Homo sapiens RAB3GAP1 Rab3 GTPase-activating protein catalytic subunit (entries 1 to 264 of 793)

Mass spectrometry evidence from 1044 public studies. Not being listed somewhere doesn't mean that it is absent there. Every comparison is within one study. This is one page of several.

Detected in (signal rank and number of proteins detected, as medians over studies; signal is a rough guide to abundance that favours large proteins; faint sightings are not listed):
K029A cells  no. 210 of 6600 (1 study)
RC-K8 cells  no. 330 of 7800 (1 study)
LM2 cells  no. 430 of 7400 (1 study)
cervical squamous cell carcinoma cells  no. 410 of 6300 (1 study)
SCC13 cells  no. 380 of 4400 (1 study)
MRC-5 cells (Homo sapiens with Simian adenovirus Y25 with Severe acute respiratory syndrome coronavirus 2)  no. 460 of 5900 (1 study)
Hep3B2.1-7 cells  no. 530 of 6600 (1 study)
OCI-Ly1 cells  no. 620 of 7900 (1 study)
THP-1 macrophages (Homo sapiens with Vaccinia virus)  no. 600 of 7200 (1 study)
cultured breast cell line  no. 610 of 6900 (1 study)
UPMD2 cells  no. 440 of 3200 (1 study)
SNU-423 cells  no. 640 of 6600 (1 study)
urothelial cells  no. 720 of 7500 (1 study)
SK-MEL-28 cells  no. 860 of 11000 (1 study)
SNU-387 cells  no. 670 of 6300 (2 studies, 280 to 1100)
fibroblasts (Homo sapiens with Human betaherpesvirus 5)  no. 730 of 6900 (1 study)
MEL202 R625G-DEG cells  no. 800 of 7900 (1 study)
urothelial cells (Homo sapiens with BK polyomavirus)  no. 800 of 7500 (1 study)
MCF7 and T47D cells  no. 800 of 7400 (1 study)
prefrontal cortex  no. 860 of 8500 (1 study)
kidney tubular epithelial cells  no. 900 of 9200 (1 study)
mesangial cells  no. 780 of 6800 (1 study)
GSC456 glioblastoma stem cells  no. 800 of 7000 (1 study)
1BR3-hTERT cells  no. 840 of 7400 (1 study)
BJ fibroblasts  no. 500 of 2500 (1 study)
fibroblasts (Homo sapiens with Murine respirovirus)  no. 860 of 7300 (1 study)
JJN-3 cells  no. 930 of 8400 (1 study)
MD55A3 cells  no. 890 of 7700 (1 study)
fibroblasts (Homo sapiens with human cytomegalovirus)  no. 830 of 6600 (1 study)
Panc 10.05 cells  no. 760 of 5500 (1 study)
HFFF-TERT fibroblasts  no. 860 of 6900 (2 studies, 700 to 1000)
HFFF-TERT fibroblasts (Homo sapiens with Vaccinia virus)  no. 870 of 6900 (2 studies, 700 to 1000)
osteoblasts  no. 890 of 7100 (1 study)
Huh7 cells (Homo sapiens with SARS coronavirus)  no. 850 of 6500 (1 study)
cancer cell lines  no. 900 of 6900 (2 studies, 460 to 1300)
iPSC-derived neuronal cells  no. 970 of 7600 (1 study)
A549 cells (Homo sapiens with Simian adenovirus Y25 with Severe acute respiratory syndrome coronavirus 2)  no. 920 of 6400 (1 study)
bone marrow mesenchymal stem cells  no. 850 of 5500 (2 studies, 740 to 970)
TEX cells  no. 940 of 6800 (1 study)
ovarian clear cell carcinoma cells  no. 920 of 6100 (1 study)
SCaBER cells  no. 880 of 5400 (1 study)
NCI-H929 cells  no. 1100 of 8500 (1 study)
BxPC-3 cells  no. 720 of 3300 (3 studies, 710 to 1500)
brain organoids (Homo sapiens with Oropouche virus)  no. 900 of 5200 (1 study)
OSU-CLL cells  no. 360 of 840 (1 study)
OKF6/TERT1 cells  no. 810 of 4100 (1 study)
mesenchymal stem cells  no. 990 of 6300 (3 studies, 730 to 1300)
iPSC-derived neural cells  no. 1100 of 8300 (1 study)
U1 cells (Homo sapiens with Human immunodeficiency virus 1)  no. 1000 of 6400 (1 study)
low-grade serous ovarian cancer cells  no. 740 of 3400 (1 study)
blood platelets  no. 770 of 3700 (2 studies, 640 to 910)
1321N1 cells  no. 1300 of 11000 (1 study)
B cells  no. 900 of 4900 (2 studies, 780 to 1000)
MM6 cells  no. 1000 of 5900 (1 study)
HPAC cells  no. 1000 of 6100 (1 study)
HFFF-TERT fibroblasts (Homo sapiens with Human betaherpesvirus 5)  no. 1100 of 7000 (2 studies, 980 to 1200)
soleus muscle  no. 1000 of 5800 (1 study)
HaCaT cells (Homo sapiens with Human alphaherpesvirus 1)  no. 1000 of 5800 (1 study)
placenta barrier model  no. 1100 of 7000 (1 study)
UPMM2 cells  no. 740 of 3000 (1 study)
NCI-H1568 cells  no. 1100 of 7200 (1 study)
meibomian gland carcinoma cells  no. 840 of 3800 (1 study)
monocyte-derived mature dendritic cells (Homo sapiens with Human alphaherpesvirus 2)  no. 860 of 3900 (1 study)
A-498 cells  no. 1000 of 5300 (2 studies, 620 to 1400)
SW1990 cells  no. 1200 of 7000 (1 study)
BJ-5ta cells  no. 1100 of 6400 (1 study)
MRC-5 cells  no. 980 of 4700 (2 studies, 510 to 1400)
bronchial epithelial cells (Homo sapiens with Severe acute respiratory syndrome coronavirus 2)  no. 1000 of 5400 (1 study)
Huh7 cells (Homo sapiens with MERS coronavirus)  no. 1200 of 6900 (1 study)
pericytes  no. 1200 of 6500 (1 study)
SET-2 cells  no. 1100 of 5900 (1 study)
midbrain organoids  no. 1100 of 6300 (1 study)
mature monocyte-derived dendritic cells (Homo sapiens with human herpesvirus 2)  no. 900 of 3800 (1 study)
bronchial epithelial cells (Homo sapiens with Severe acute respiratory syndrome-related coronavirus)  no. 1100 of 5400 (1 study)
renal proximal tubular epithelial cells  no. 1300 of 7500 (1 study)
hTERT RPE-1 cells  no. 1200 of 7100 (3 studies, 760 to 1600)
pericytes (Homo sapiens with Human immunodeficiency virus 1 with Severe acute respiratory syndrome coronavirus 2)  no. 1200 of 6500 (1 study)
Mono-Mac-6 cells  no. 1100 of 6000 (1 study)
SIG-M5 cells  no. 1100 of 5800 (1 study)
HFFF-TERT fibroblasts (Homo sapiens with human cytomegalovirus)  no. 1100 of 5800 (1 study)
foreskin fibroblasts  no. 1100 of 5100 (2 studies, 630 to 1500)
renal proximal tubular epithelial cells (Homo sapiens with BK polyomavirus)  no. 1300 of 7500 (1 study)
bone marrow leukemic blasts  no. 700 of 2200 (1 study)
D283 Med cells  no. 1500 of 9600 (1 study)
A549-hACE2 cells (Homo sapiens with Severe acute respiratory syndrome coronavirus 2)  no. 1200 of 6700 (1 study)
pancreatic neuroendocrine neoplasm  no. 1300 of 7000 (1 study)
embryoid bodies  no. 1300 of 7200 (1 study)
WM239A cells  no. 1300 of 7200 (1 study)
pericytes (Homo sapiens with Severe acute respiratory syndrome coronavirus 2)  no. 1300 of 6500 (1 study)
A549-hACE2 cells  no. 1300 of 6700 (1 study)
organotypic epidermis  no. 1300 of 6700 (1 study)
SKM-1 cells  no. 1200 of 6000 (1 study)
MDA-MB-231-LM2 cells  no. 1200 of 5600 (1 study)
endothelial cells  no. 1100 of 4300 (1 study)
HFFF2 cells  no. 1300 of 6700 (1 study)
COR-L24 cells  no. 1500 of 8500 (1 study)
iPSC-derived myoblasts  no. 1200 of 5700 (1 study)
92-1 cells  no. 880 of 2900 (1 study)
skin-derived mast cells  no. 1000 of 4100 (1 study)
SKOV3-IP1 cells  no. 1300 of 6300 (1 study)
ML-2 cells  no. 1200 of 5800 (1 study)
TIG-3 cells  no. 1300 of 6700 (1 study)
UPMM3 cells  no. 940 of 3200 (1 study)
iPSC-derived retinal pigment epithelium  no. 1400 of 7600 (1 study)
HFFF2 cells (Homo sapiens with Human betaherpesvirus 5)  no. 1400 of 6800 (1 study)
cortical organoids  no. 1200 of 4900 (3 studies, 1000 to 1300)
peripheral blood mononuclear cells  no. 1300 of 6100 (4 studies, 1100 to 2300)
stem cell-derived cerebral organoids  no. 1200 of 5600 (1 study)
HCCLM3 cells  no. 1300 of 5800 (1 study)
LN-229 cells  no. 900 of 2900 (1 study)
SD-1 cells  no. 1300 of 5700 (1 study)
DAOY cells  no. 1300 of 5900 (2 studies, 1200 to 1400)
NALM-6 cells  no. 1500 of 8100 (1 study)
tumor pericytes  no. 1300 of 5600 (1 study)
SU-DIPGXIII cells  no. 870 of 2600 (1 study)
SaOS-2 cells  no. 1400 of 7000 (1 study)
synovial membrane  no. 1400 of 7000 (1 study)
LS1034 cells  no. 1500 of 7900 (1 study)
MDA-MB-468 cells  no. 1300 of 6200 (4 studies, 1200 to 1800)
RS4;11 cells  no. 1300 of 5800 (1 study)
NB1 cells  no. 1600 of 8300 (2 studies, 790 to 2400)
premotor cortex  no. 1000 of 3700 (1 study)
RPE1 cells  no. 1200 of 4600 (3 studies, 1100 to 2000)
low-grade serous ovarian carcinoma cell lines  no. 1300 of 5500 (1 study)
osteosarcoma cells  no. 1500 of 7100 (1 study)
U937 cells  no. 1300 of 5400 (6 studies, 1200 to 2400)
dermal fibroblasts  no. 1300 of 5700 (8 studies, middle half 1100 to 1600)
giant cell tumor of bone cells  no. 1500 of 7000 (1 study)
ME-1 cells  no. 1300 of 5800 (1 study)
T2 cells  no. 1200 of 4700 (1 study)
RKO cells  no. 1300 of 5600 (8 studies, middle half 1200 to 2000)
dental pulp stem cells  no. 1200 of 4400 (1 study)
JeKo-1 cells  no. 1400 of 5500 (1 study)
cultured adipocytes  no. 1400 of 6000 (1 study)
TT cells  no. 1700 of 8100 (1 study)
lymphoblastoid cells  no. 1100 of 3600 (2 studies, 710 to 1500)
luminal progenitor cells  no. 1400 of 5800 (1 study)
meningioma  no. 870 of 2100 (1 study)
HUVEC-CS cells  no. 1400 of 5900 (1 study)
OECM-1 cells  no. 1500 of 6700 (1 study)
differentiated neural progenitor cells  no. 1500 of 5900 (1 study)
293T cells (Homo sapiens with Severe acute respiratory syndrome coronavirus 2)  no. 1600 of 7600 (1 study)
myoblasts  no. 1100 of 3400 (1 study)
limbal epithelial stem cells  no. 1200 of 4100 (1 study)
N/TERT keratinocytes  no. 1300 of 4700 (1 study)
OCI-AML5 cells  no. 1500 of 5900 (1 study)
skeletal muscle myotubes  no. 1100 of 3400 (2 studies, 810 to 1500)
lymphoma cell lines  no. 1900 of 9100 (1 study)
iPSC-derived cortical neurons  no. 1400 of 5500 (2 studies, 580 to 2300)
induced neurons  no. 1700 of 7600 (3 studies, 1100 to 2700)
retinal pigment epithelium  no. 1700 of 7100 (1 study)
pleura  no. 1500 of 5500 (1 study)
PL-21 cells  no. 1500 of 5700 (1 study)
pluripotent stem cell-derived neurons  no. 1300 of 4100 (1 study)
KM12L4a cells  no. 1500 of 5600 (1 study)
MM.1S cells  no. 1500 of 5600 (8 studies, middle half 1400 to 2000)
OCI-AML3 cells  no. 1300 of 4300 (3 studies, 1200 to 2600)
bone marrow stromal stem cells  no. 1200 of 3700 (1 study)
HaCaT cells  no. 1700 of 7100 (4 studies, 1000 to 2500)
KBM-7 cells  no. 1700 of 7500 (1 study)
LS180 cells  no. 2100 of 11000 (1 study)
myoblasts (Homo sapiens with Zika virus)  no. 1200 of 3300 (1 study)
CD34+ hematopoietic stem/progenitor cells  no. 1700 of 7000 (1 study)
bone marrow plasma cells  no. 1400 of 4900 (2 studies, 1000 to 1900)
iPSC-derived astrocytes (Homo sapiens with JC polyomavirus)  no. 1800 of 7600 (1 study)
MIA PaCa-2 cells  no. 1600 of 6100 (9 studies, middle half 1200 to 2400)
bone marrow mesenchymal stromal cells  no. 1600 of 5800 (1 study)
HEL92.1.7 cells  no. 1600 of 5800 (1 study)
451Lu cells  no. 1300 of 4000 (1 study)
U-87 MG cells  no. 1500 of 5200 (4 studies, 310 to 2300)
KG-1 cells  no. 1600 of 6000 (1 study)
BT-20 cells  no. 1600 of 6000 (2 studies, 730 to 2500)
HBEC3-KT cells  no. 1400 of 4600 (1 study)
EOL-1 cells  no. 1600 of 5900 (1 study)
colorectal tumor  no. 1900 of 8000 (2 studies, 1000 to 2700)
MOLT-4 cells  no. 1600 of 5600 (2 studies, 1500 to 1600)
blood  no. 1200 of 3400 (1 study)
AsPC-1 cells  no. 1300 of 4000 (3 studies, 380 to 1500)
A673 cells  no. 1600 of 5900 (2 studies, 1300 to 1900)
OVCAR-8 cells  no. 1700 of 6300 (2 studies, 920 to 2400)
kidney  no. 1700 of 6400 (1 study)
KG-1a cells  no. 1600 of 6000 (1 study)
valve interstitial cells  no. 1800 of 7600 (1 study)
AC16 cells (Homo sapiens with Severe acute respiratory syndrome coronavirus 2)  no. 1400 of 4400 (1 study)
glioblastoma cells  no. 1500 of 5000 (6 studies, 460 to 2500)
293T cells  no. 1600 of 5400 (2 studies, 1400 to 1700)
A549 cells (Homo sapiens with Influenza B virus)  no. 1600 of 5300 (1 study)
metastatic pancreatic ductal adenocarcinoma tumor  no. 1800 of 7000 (1 study)
PC-3 cells  no. 1600 of 5800 (10 studies, middle half 1500 to 2500)
pancreatic stellate cells  no. 1400 of 4200 (1 study)
SUM159PT cells  no. 1600 of 5600 (5 studies, 1400 to 2800)
PNT1A cells  no. 1600 of 5300 (1 study)
Kasumi-1 cells  no. 1400 of 4200 (3 studies, 1000 to 1500)
PLB-985 cells  no. 1700 of 5900 (1 study)
lentoid bodies  no. 2000 of 8700 (1 study)
cerebral cortex  no. 1600 of 5500 (5 studies, 1300 to 2500)
THP-1 macrophages  no. 1500 of 4800 (8 studies, middle half 1200 to 1700)
iPSC-derived microglia  no. 1800 of 6700 (2 studies, 1000 to 2500)
B-ALL cells  no. 930 of 1800 (1 study)
HL-60 cells  no. 1700 of 5700 (3 studies, 1400 to 2400)
iPSC-derived cardiac cells  no. 1800 of 6800 (1 study)
H1299 cells  no. 1900 of 7300 (3 studies, 1700 to 3500)
A549 cells (Homo sapiens with Human adenovirus C serotype 5)  no. 1600 of 5600 (1 study)
ARPE-19 cells  no. 1800 of 6600 (2 studies, 1200 to 2300)
MCF10A cells  no. 1700 of 5600 (9 studies, middle half 1400 to 1800)
A1847 cells  no. 1500 of 4400 (1 study)
cancer-associated fibroblasts  no. 1800 of 6700 (2 studies, 980 to 2600)
HAP1 cells  no. 1900 of 7000 (12 studies, middle half 1500 to 2700)
Ewing sarcoma cells  no. 1900 of 7300 (1 study)
THP-1 cells (Homo sapiens with Semliki Forest virus)  no. 1600 of 4900 (1 study)
cholangiocytes  no. 1900 of 7500 (1 study)
testis  no. 1700 of 5700 (1 study)
T24 cells  no. 2000 of 7700 (2 studies, 1200 to 2700)
entorhinal cortex  no. 1500 of 4800 (1 study)
Tig120 fibroblasts  no. 1300 of 3500 (1 study)
white matter  no. 1600 of 5200 (2 studies, 1100 to 2200)
embryonic stem cells  no. 1900 of 7200 (5 studies, 820 to 2500)
A549 cells (Homo sapiens with Influenza A virus)  no. 1900 of 7100 (4 studies, 1500 to 2800)
hESC-derived organoids  no. 1900 of 7200 (1 study)
KYSE-270 cells  no. 2000 of 8300 (1 study)
HFF-1 cells (Homo sapiens with Human betaherpesvirus 5)  no. 1600 of 5100 (1 study)
gingival fibroblasts (Homo sapiens with Human alphaherpesvirus 1)  no. 1600 of 5200 (1 study)
pancreas  no. 1800 of 6300 (2 studies, 760 to 2800)
hepatic stellate cells  no. 1800 of 6400 (1 study)
monocyte-derived mature dendritic cells  no. 1400 of 3900 (1 study)
UT-7 cells  no. 1700 of 5900 (1 study)
HK-2 cells (Homo sapiens with Severe acute respiratory syndrome coronavirus 2)  no. 1500 of 4300 (1 study)
ACHN cells  no. 1300 of 3400 (1 study)
SK-N-SH cells (Homo sapiens with Severe acute respiratory syndrome coronavirus 2)  no. 1600 of 4600 (1 study)
platelets  no. 1400 of 3500 (5 studies, 750 to 2400)
SGBS preadipocytes  no. 1200 of 2600 (1 study)
HPNE cells  no. 1600 of 4900 (1 study)
cultured cancer cells  no. 2100 of 8300 (1 study)
A2780 cells  no. 2000 of 7300 (3 studies, 1900 to 2100)
SH-SY5Y cells  no. 2000 of 7300 (14 studies, middle half 1500 to 2300)
Huh7 cells (Homo sapiens with Severe acute respiratory syndrome coronavirus 2)  no. 1800 of 5900 (2 studies, 1700 to 1800)
JHOC-5 cells  no. 1900 of 6900 (2 studies, 1700 to 2100)
NT2 cells  no. 1800 of 6100 (2 studies, 1000 to 2600)
paraganglioma  no. 1400 of 3500 (1 study)
Caco-2 cells (Homo sapiens with Severe acute respiratory syndrome coronavirus 2)  no. 1700 of 5100 (4 studies, 1400 to 1800)
colorectal cancer organoids  no. 1900 of 6300 (2 studies, 1600 to 2100)
skin fibroblasts  no. 1500 of 4100 (7 studies, 570 to 2400)
A549-ACE2 cells (Homo sapiens with Severe acute respiratory syndrome coronavirus 2)  no. 1800 of 5700 (3 studies, 1200 to 2300)
H9 embryonic stem cells  no. 1600 of 4600 (1 study)
pancreatic duct-like organoids  no. 1700 of 5200 (2 studies, 1600 to 1800)
RPTEC/TERT1 cells  no. 1500 of 4000 (1 study)
hippocampus  no. 1500 of 4200 (3 studies, 920 to 1900)
2-cell embryo  no. 1800 of 6100 (1 study)
stem cell-derived cardiomyocyte aggregates  no. 1500 of 4000 (1 study)
WPMY-1 cells  no. 1300 of 3100 (1 study)
RERF-LC-KJ cells  no. 1400 of 3300 (1 study)
monocyte-derived macrophages  no. 1800 of 5700 (7 studies, 1600 to 3600)
substantia nigra  no. 1700 of 5000 (2 studies, 1400 to 2000)
melanoma  no. 2100 of 7400 (2 studies, 1900 to 2200)
tumor  no. 1900 of 6200 (1 study)
HFF-1 cells  no. 1600 of 4700 (4 studies, 1600 to 2500)
Calu-3 cells (Homo sapiens with Severe acute respiratory syndrome coronavirus 2)  no. 2100 of 7400 (4 studies, 1100 to 2700)
NCI-H660 cells  no. 2300 of 9500 (1 study)
THP-1 cells  no. 1700 of 4800 (17 studies, middle half 1400 to 2000)
hippocampal graft (Homo sapiens with Mus musculus)  no. 2100 of 7600 (1 study)
NCI-H838 cells  no. 1400 of 3100 (1 study)
PSN1 cells  no. 2300 of 8900 (1 study)
Hs 578T cells  no. 1800 of 5600 (2 studies)
DLD-1 cells  no. 1700 of 4600 (7 studies, 1300 to 2900)